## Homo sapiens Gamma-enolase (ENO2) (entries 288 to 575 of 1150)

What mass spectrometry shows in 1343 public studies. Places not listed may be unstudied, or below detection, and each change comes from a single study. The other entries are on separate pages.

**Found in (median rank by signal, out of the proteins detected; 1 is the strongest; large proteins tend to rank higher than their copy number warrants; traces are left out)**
- MNT-1 cells — rank 930 of 5800 (2 studies, 140 to 1700)
- left ventricle myocardium — rank 640 of 2700 (2 studies, 540 to 740)
- interventricular septum — rank 900 of 5400 (1 study)
- iPS cells — rank 710 of 3400 (5 studies, 610 to 1700)
- OCI cells — rank 660 of 2900 (1 study)
- alveolar type 2 epithelial cells — rank 630 of 2600 (1 study)
- U2OS cells — rank 890 of 5200 (18 studies, middle half 630 to 1400)
- synovial fibroblasts — rank 790 of 4100 (2 studies, 720 to 870)
- pancreatic stellate cells — rank 640 of 2600 (2 studies, 570 to 710)
- IMR-90 cells — rank 1100 of 7500 (1 study)
- ovary — rank 760 of 3600 (2 studies, 180 to 1300)
- glioblastoma stem cells — rank 740 of 3400 (1 study)
- HAP1 cells — rank 1100 of 7000 (12 studies, middle half 870 to 1900)
- NP/inner annulus fibrosus — rank 400 of 990 (1 study)
- SUP-T1 cells — rank 660 of 2700 (2 studies, 620 to 700)
- dermal fibroblasts — rank 960 of 5700 (9 studies, middle half 550 to 1600)
- HMC3 cells — rank 1100 of 8100 (2 studies, 1100 to 1200)
- SK-N-SH cells — rank 730 of 3300 (1 study)
- sperm — rank 910 of 5000 (3 studies, 420 to 2900)
- JSQ-3 cells — rank 740 of 3300 (1 study)
- T24 cells — rank 860 of 4400 (4 studies, 170 to 2200)
- epithelial cells — rank 690 of 2900 (1 study)
- myoblasts — rank 670 of 2700 (2 studies, 450 to 900)
- HEL92.1.7 cells — rank 1000 of 5800 (1 study)
- colon mucosa — rank 740 of 3300 (3 studies, 610 to 760)
- mesenchymal stem cells — rank 1000 of 6300 (3 studies, 1000 to 3200)
- bronchoalveolar lavage fluid — rank 590 of 2000 (3 studies, 220 to 2100)
- MDA-MB-231 cells — rank 860 of 4100 (38 studies, middle half 650 to 1200)
- craniopharyngioma — rank 800 of 3600 (1 study)
- regulatory T cells — rank 740 of 3100 (1 study)
- neural stem cells — rank 1200 of 8400 (2 studies, 1200 to 1300)
- DKFZ-BT40 cells — rank 1000 of 5600 (1 study)
- CaOV3 cells — rank 950 of 5000 (1 study)
- lung tumor — rank 920 of 4700 (5 studies, 220 to 2100)
- cardiac fibroblasts — rank 840 of 3900 (1 study)
- monocyte-derived macrophages — rank 1000 of 5700 (6 studies, 160 to 3900)
- HFFF-TERT fibroblasts (Homo sapiens with Human betaherpesvirus 5) — rank 1100 of 7000 (2 studies, 950 to 1300)
- PNT1A cells — rank 980 of 5300 (1 study)
- C3A cells — rank 800 of 3400 (1 study)
- bone marrow stromal cells — rank 720 of 2800 (2 studies, 560 to 880)
- Huh7 xenograft tumor (Homo sapiens with Mus musculus) — rank 900 of 4400 (1 study)
- KARPAS-45 cells — rank 790 of 3400 (1 study)
- left ventricle — rank 1000 of 5600 (4 studies, 270 to 1200)
- trophectoderm-like cells — rank 1300 of 8600 (1 study)
- colorectal adenoma — rank 1000 of 5200 (2 studies, 480 to 1500)
- hCMEC/D3 cells — rank 1000 of 5500 (2 studies, 890 to 1200)
- renal proximal tubular epithelial cells (Homo sapiens with BK polyomavirus) — rank 1200 of 7500 (1 study)
- Ishikawa cells — rank 1000 of 5400 (2 studies, 750 to 1300)
- prostate tumor orthograft (Homo sapiens with Mus musculus) — rank 760 of 3000 (1 study)
- CD8+ T cells — rank 720 of 2600 (3 studies, 500 to 740)
- A375 cells — rank 1100 of 5600 (16 studies, middle half 590 to 2400)
- T-ALL cells — rank 1200 of 7500 (1 study)
- inner limiting membrane — rank 360 of 670 (1 study)
- LM2 cells — rank 1200 of 7400 (1 study)
- A549-hACE2 cells (Homo sapiens with Severe acute respiratory syndrome coronavirus 2) — rank 1200 of 6700 (1 study)
- ChiPS4 cells — rank 880 of 3900 (1 study)
- mammary epithelial and breast cancer cell lines — rank 930 of 4300 (1 study)
- glioma stem cells — rank 1200 of 7000 (3 studies, 500 to 1300)
- MOLT-4 cells — rank 1100 of 5600 (2 studies, 600 to 1500)
- MelJuSo cells — rank 1000 of 5000 (2 studies, 900 to 1100)
- iPSC-derived neural stem cells — rank 550 of 1500 (1 study)
- induced pluripotent stem cells — rank 1200 of 7000 (20 studies, middle half 950 to 1800)
- renal proximal tubular epithelial cells — rank 1200 of 7500 (1 study)
- CD34+ hematopoietic stem/progenitor cells — rank 1200 of 7000 (1 study)
- ACHN cells — rank 840 of 3400 (1 study)
- 3D intestinal model (Homo sapiens with Entamoeba histolytica) — rank 500 of 1200 (1 study)
- low-grade serous ovarian carcinoma cell lines — rank 1100 of 5500 (1 study)
- ovarian tumor — rank 1200 of 7300 (3 studies, 1100 to 1400)
- jejunal enteroids — rank 1200 of 6700 (1 study)
- metastatic tumor — rank 660 of 2100 (1 study)
- A549-hACE2 cells — rank 1200 of 6700 (1 study)
- iPSC-derived astrocytes — rank 1200 of 6800 (4 studies, 300 to 2900)
- GSC456 glioblastoma stem cells — rank 1200 of 7000 (1 study)
- HepG2 cells — rank 1100 of 5800 (21 studies, middle half 550 to 1900)
- HFFF-TERT fibroblasts (Homo sapiens with human cytomegalovirus) — rank 1100 of 5800 (1 study)
- Caco-2 cells — rank 1100 of 6000 (4 studies, 80 to 4200)
- prostate tumor xenograft — rank 570 of 1500 (1 study)
- HEK293 Flp-In cells — rank 1400 of 8400 (1 study)
- Hs68 cells — rank 500 of 1200 (1 study)
- rectal cancer — rank 940 of 4000 (1 study)
- primary hepatocytes — rank 1100 of 5400 (2 studies, 170 to 2000)
- nucleus pulposus — rank 430 of 830 (1 study)
- conventional CD4+ T cells — rank 820 of 3000 (1 study)
- aortic valve — rank 930 of 3800 (1 study)
- lung — rank 1000 of 4700 (7 studies, 570 to 2400)
- CD3+ T cells — rank 840 of 3100 (1 study)
- trophoblast stem cells — rank 1100 of 5200 (2 studies, 430 to 1700)
- NCI-H292 cells — rank 1200 of 6000 (1 study)
- thymus — rank 840 of 3100 (1 study)
- LOUCY cells — rank 920 of 3600 (1 study)
- CD8+ T cell clones — rank 810 of 2800 (1 study)
- dermal interstitial fluid — rank 550 of 1300 (1 study)
- chorionic villi — rank 600 of 1500 (1 study)
- mural thrombus — rank 640 of 1700 (1 study)
- MDA-MB-231-LM2 cells — rank 1200 of 5600 (1 study)
- iPSC-derived macrophages — rank 1000 of 4500 (4 studies, 57 to 1900)
- right ventricle myocardium — rank 800 of 2600 (1 study)
- SW1990 cells — rank 1300 of 7000 (1 study)
- WI-38 cells — rank 780 of 2500 (1 study)
- cardiac organoids — rank 1100 of 5200 (2 studies, 580 to 1700)
- abdominal aorta — rank 380 of 600 (1 study)
- H1299 cells — rank 1300 of 7300 (3 studies, 38 to 3900)
- SK-MEL-2 cells — rank 1300 of 6600 (1 study)
- VL-17A cells — rank 1200 of 6100 (1 study)
- intestine — rank 810 of 2600 (1 study)
- A549 cells (Homo sapiens with Influenza B virus) — rank 1200 of 5300 (1 study)
- coronary artery smooth muscle cells — rank 970 of 3600 (2 studies, 790 to 1100)
- urinary bladder — rank 890 of 3100 (2 studies, 720 to 1100)
- SaOS-2 cells — rank 1200 of 5400 (2 studies)
- right atrial appendage — rank 1000 of 3900 (1 study)
- CD8+ CAR-T cells — rank 1300 of 6400 (1 study)
- HSB-2 cells — rank 940 of 3300 (1 study)
- peripheral blood mononuclear cells — rank 1300 of 5900 (5 studies, 760 to 2100)
- iPSC-derived neural stem cells (Homo sapiens with Dengue virus) — rank 630 of 1500 (1 study)
- kidney tubules — rank 1200 of 5000 (1 study)
- KGN cells — rank 1000 of 4100 (3 studies, 84 to 2300)
- SK-N-SH cells (Homo sapiens with Severe acute respiratory syndrome coronavirus 2) — rank 1100 of 4600 (1 study)
- luminal progenitor cells — rank 1300 of 5800 (1 study)
- MO3.13 cells — rank 680 of 1700 (3 studies, 140 to 910)
- HSMM-C3 cells — rank 1100 of 4100 (1 study)
- myocardium — rank 880 of 2800 (1 study)
- lymph node — rank 750 of 2000 (1 study)
- SW48 cells — rank 970 of 3400 (1 study)
- U251 cells — rank 1200 of 5400 (3 studies, 360 to 1600)
- A431 cells — rank 1300 of 6200 (2 studies, 260 to 2400)
- A549 cells — rank 1300 of 6200 (29 studies, middle half 1000 to 1800)
- LN-18 cells — rank 800 of 2300 (1 study)
- LNCaP cells — rank 1300 of 6000 (7 studies, 840 to 4700)
- aortic smooth muscle cells — rank 1200 of 5300 (1 study)
- skeletal muscle fibers — rank 780 of 2100 (4 studies, 520 to 1300)
- kidney tubular epithelial cells — rank 1600 of 9200 (1 study)
- iPSC-derived cardiomyocyte differentiation culture — rank 1100 of 4400 (1 study)
- bone marrow mesenchymal stem cells — rank 1100 of 4000 (3 studies, 740 to 4000)
- MFM223 and MDA-MB-231 cells — rank 1400 of 6900 (1 study)
- 293T cells (Homo sapiens with Severe acute respiratory syndrome coronavirus 2) — rank 1500 of 7600 (1 study)
- SW480 cells — rank 1400 of 6700 (8 studies, middle half 1100 to 1600)
- BEAS-2B cells — rank 1300 of 5100 (2 studies, 950 to 1600)
- HEK293 cells — rank 1300 of 5700 (48 studies, middle half 660 to 2300)
- breast tumor — rank 1100 of 3700 (8 studies, middle half 720 to 2100)
- HFFF-TERT fibroblasts (Homo sapiens with Vaccinia virus) — rank 1500 of 6900 (2 studies, 1100 to 1800)
- stem cell-derived islets — rank 1200 of 4700 (1 study)
- CD4+CCR6+ T cells — rank 1300 of 5000 (1 study)
- 293T cells — rank 1500 of 7600 (1 study)
- cervical squamous cell carcinoma cells — rank 1400 of 6300 (1 study)
- 3D intestinal model — rank 580 of 1100 (1 study)
- nasal epithelium ALI culture — rank 1200 of 4300 (1 study)
- JeKo-1 cells — rank 1300 of 5500 (1 study)
- SU-DIPGXIII cells — rank 920 of 2600 (1 study)
- colorectal tumor — rank 1300 of 5100 (4 studies, 770 to 2200)
- skeletal muscle myotubes — rank 1100 of 3400 (2 studies, 320 to 1800)
- HMy2.C1R cells — rank 1600 of 7700 (1 study)
- A549 cells (Homo sapiens with Severe acute respiratory syndrome coronavirus 2) — rank 1200 of 4100 (4 studies, 110 to 1800)
- HFFF-TERT fibroblasts — rank 1500 of 6900 (2 studies, 1000 to 2000)
- A549 cells (Homo sapiens with Influenza A virus) — rank 1500 of 7100 (4 studies, 1300 to 3700)
- nasal epithelium ALI culture (Homo sapiens with Severe acute respiratory syndrome coronavirus 2) — rank 1200 of 4300 (1 study)
- BLM cells — rank 1600 of 7700 (1 study)
- sputum — rank 570 of 960 (1 study)
- SNU-C5 cells (Homo sapiens with Escherichia coli) — rank 1800 of 9100 (1 study)
- bone marrow mesenchymal stromal cells — rank 1300 of 4800 (2 studies, 790 to 1800)
- soleus muscle — rank 1300 of 4700 (2 studies, 870 to 1600)
- upper respiratory tract swabs (Homo sapiens with Severe acute respiratory syndrome coronavirus 2) — rank 640 of 1200 (1 study)
- BT40 cells — rank 1300 of 4600 (1 study)
- SGBS preadipocytes — rank 940 of 2600 (1 study)
- trophectoderm stem cells — rank 1000 of 3000 (1 study)
- thyroid gland — rank 1200 of 4000 (3 studies, 590 to 1300)
- OV81.2 cells — rank 1600 of 7200 (1 study)
- DLD-1 cells — rank 1500 of 6600 (5 studies, 780 to 4000)
- blood — rank 870 of 2200 (2 studies, 140 to 1600)
- HCT116 cells — rank 1400 of 5700 (29 studies, middle half 930 to 1900)
- ALL-SIL cells — rank 1100 of 3300 (1 study)
- intrahepatic cholangiocarcinoma cell lines — rank 980 of 2700 (1 study)
- low-grade serous ovarian cancer cells — rank 1100 of 3400 (1 study)
- iPSC-derived neural stem cells (Homo sapiens with Zika virus) — rank 750 of 1500 (1 study)
- NALM-6 cells — rank 1800 of 8100 (1 study)
- SW620 cells — rank 1600 of 6500 (5 studies, 1300 to 2000)
- bone marrow mesenchymal progenitor cells — rank 1200 of 3500 (1 study)
- pericytes (Homo sapiens with Human immunodeficiency virus 1 with Severe acute respiratory syndrome coronavirus 2) — rank 1600 of 6500 (1 study)
- H441 cells — rank 1700 of 7700 (2 studies, 1300 to 2100)
- HFF-1 cells (Homo sapiens with Human betaherpesvirus 5) — rank 1400 of 5100 (1 study)
- liver metastasis — rank 1700 of 7000 (1 study)
- SNU-C5 cells — rank 1800 of 8000 (1 study)
- embryonic stem cells — rank 1700 of 7100 (6 studies, 600 to 2900)
- uterosacral ligament — rank 590 of 870 (1 study)
- umbilical cord blood — rank 930 of 2200 (1 study)
- brown adipocytes — rank 1100 of 3100 (1 study)
- MKN cells — rank 940 of 2200 (1 study)
- endometrial organoids — rank 650 of 1100 (1 study)
- tonsil — rank 1200 of 3600 (2 studies, 59 to 2300)
- Burkitt lymphoma tumor — rank 1400 of 4900 (1 study)
- liver endothelial cells — rank 1900 of 8400 (1 study)
- Flp-In 293 cells — rank 1800 of 7700 (1 study)
- meningioma — rank 670 of 1100 (3 studies, 140 to 1500)
- pericytes (Homo sapiens with Severe acute respiratory syndrome coronavirus 2) — rank 1700 of 6500 (1 study)
- SK-MEL-28 cells — rank 1700 of 7000 (2 studies, 1400 to 2000)
- lung endothelial cells — rank 1900 of 8500 (1 study)
- breast — rank 1300 of 4200 (2 studies, 980 to 1700)
- sonicate fluid — rank 900 of 1900 (2 studies, 470 to 1300)
- colon — rank 1400 of 4300 (8 studies, middle half 530 to 1800)
- iPSC-derived myoblasts — rank 1600 of 5700 (1 study)
- patient-derived tumoroids — rank 1700 of 6600 (1 study)
- left atrial appendage — rank 990 of 2200 (1 study)
- pancreatic tumor — rank 1500 of 5100 (4 studies, 700 to 2100)
- pancreatic cancer cells — rank 1800 of 7000 (2 studies, 1400 to 2200)
- reticulocytes — rank 730 of 1200 (1 study)
- small airway — rank 1100 of 2600 (1 study)
- PEER cells — rank 1200 of 3400 (1 study)
- low-density neutrophils — rank 1200 of 3200 (1 study)
- surgical drain fluid — rank 880 of 1700 (1 study)
- aortic endothelial cells — rank 2000 of 8600 (1 study)
- HPB-ALL cells — rank 1200 of 3200 (1 study)
- saliva — rank 690 of 1000 (1 study)
- SUIT-2.028 cells — rank 900 of 1700 (1 study)
- T-REx-293 cells — rank 1800 of 7100 (2 studies, 1600 to 2000)
- kidney endothelial cells — rank 2000 of 8500 (1 study)
- cultured adipocytes — rank 1700 of 6000 (1 study)
- astrocytes (Homo sapiens with Severe acute respiratory syndrome coronavirus 2) — rank 1600 of 5600 (1 study)
- BT-549 cells — rank 1700 of 5900 (4 studies, 1400 to 3000)
- blood outgrowth endothelial cells — rank 2000 of 8300 (1 study)
- HEK293A cells — rank 1500 of 4400 (1 study)
- brain endothelial cells — rank 2100 of 8500 (1 study)
- cardiac endothelial cells — rank 2000 of 8400 (1 study)
- ventricular zone — rank 1100 of 2600 (1 study)
- hESC-derived organoids — rank 1900 of 7200 (1 study)
- WM239A cells — rank 1900 of 7200 (1 study)
- gastric cancer cell lines — rank 1900 of 7500 (1 study)
- SK-HEP-1 cells — rank 1400 of 3600 (1 study)
- tumor — rank 1800 of 6200 (1 study)
- maternal-fetal contact region — rank 790 of 1200 (1 study)
- heart left ventricle — rank 1300 of 3100 (5 studies, 580 to 1700)
- ovarian clear cell carcinoma cells — rank 1800 of 6100 (1 study)
- MIA PaCa-2 cells — rank 1600 of 5200 (11 studies, middle half 340 to 1700)
- A375R cells — rank 1700 of 5600 (1 study)
- triple-negative breast cancer cells — rank 1100 of 2300 (1 study)
- C-28/I2 cells — rank 1400 of 3800 (1 study)
- exocrine pancreas — rank 1800 of 5800 (2 studies, 390 to 3100)
- SD-1 cells — rank 1700 of 5700 (1 study)
- bone marrow reticulocytes — rank 970 of 1700 (1 study)
- H4 cells — rank 1700 of 5100 (1 study)
- HPNE cells — rank 1600 of 4900 (1 study)
- bone marrow plasma cells — rank 1600 of 4900 (2 studies, 850 to 2400)
- embryoid bodies — rank 2000 of 7200 (1 study)
- intracellular in epithelial cells (Pseudomonas aeruginosa with Homo sapiens) — rank 1500 of 4200 (1 study)
- PSN1 cells — rank 2200 of 8900 (1 study)
- foreskin fibroblasts — rank 1700 of 5100 (2 studies, 970 to 2400)
- A2780 cells — rank 1800 of 6100 (4 studies, 48 to 5400)
- CCRF-CEM cells — rank 1400 of 3600 (1 study)
- SW480 and SW620 cells — rank 1400 of 3700 (1 study)
- skin — rank 1400 of 3600 (8 studies, middle half 1100 to 1700)
- HT-1080 cells — rank 1700 of 5000 (5 studies, 1400 to 2700)
- bronchial epithelial cells (Homo sapiens with Severe acute respiratory syndrome-related coronavirus) — rank 1800 of 5400 (1 study)
- iPSC-derived cardiac cells — rank 2000 of 6800 (1 study)
- Tig120 fibroblasts — rank 1400 of 3500 (1 study)
- MRC-5 cells — rank 1400 of 3500 (3 studies, 520 to 2200)
- bronchial epithelial cells (Homo sapiens with Severe acute respiratory syndrome coronavirus 2) — rank 1800 of 5400 (1 study)
- NBL-S cells — rank 1500 of 3900 (1 study)
- A431/CCKBR cells — rank 1400 of 3500 (1 study)
- astrocytes (Homo sapiens with Human immunodeficiency virus 1 with Severe acute respiratory syndrome coronavirus 2) — rank 1800 of 5600 (1 study)
- visceral adipose tissue — rank 1100 of 2000 (2 studies)
- cytotrophoblast progenitor cells — rank 1300 of 2900 (1 study)
- urothelial tumor cells — rank 1500 of 3700 (1 study)
- MCF-7 cells — rank 1600 of 4600 (31 studies, middle half 1100 to 2400)
- A549-ACE2 cells (Homo sapiens with Severe acute respiratory syndrome coronavirus 2) — rank 1800 of 5700 (3 studies, 780 to 2200)
- skin fibroblasts — rank 1500 of 3800 (9 studies, middle half 510 to 1600)
- testis — rank 1500 of 3900 (2 studies, 800 to 2300)
- Expi293F cells — rank 1400 of 3400 (1 study)
- NLF cells — rank 1500 of 3600 (1 study)
- Caki-1 cells — rank 1200 of 2200 (1 study)
- Huh7 cells (Homo sapiens with Severe acute respiratory syndrome coronavirus 2) — rank 1900 of 5900 (2 studies, 1300 to 2500)
- cancer cell lines — rank 2000 of 6600 (1 study)
- coronary artery endothelial cells — rank 1700 of 4700 (3 studies, 1300 to 2100)
- SKOV3-IP1 cells — rank 2000 of 6300 (1 study)
- vertebra — rank 1900 of 5700 (1 study)
- fibroblastic foci — rank 1300 of 2700 (1 study)
- pancreas — rank 1800 of 5400 (4 studies, 940 to 2800)
- skull — rank 1600 of 4200 (2 studies, 1300 to 2000)
- duodenum — rank 980 of 1500 (1 study)
- 786-O cells — rank 1000 of 1600 (1 study)
- circulating osteoprogenitor cells — rank 1400 of 2900 (1 study)
- macrophages — rank 1500 of 3600 (2 studies, 890 to 2200)
- P12-ICHIKAWA cells — rank 1500 of 3300 (1 study)
- SK-OV-3 cells — rank 1500 of 3400 (6 studies, 500 to 2900)
- breast cell lines — rank 1200 of 2300 (1 study)
- blood neutrophils — rank 1700 of 4300 (4 studies, 550 to 3400)
- osteoblasts — rank 2200 of 7100 (1 study)
- brain microvascular endothelial cells — rank 1800 of 5100 (4 studies, 450 to 1900)
- H460 cells — rank 2100 of 6500 (1 study)
- HEK293T cells — rank 1900 of 5600 (36 studies, middle half 1400 to 3000)
- BJ-5ta cells — rank 2100 of 6400 (1 study)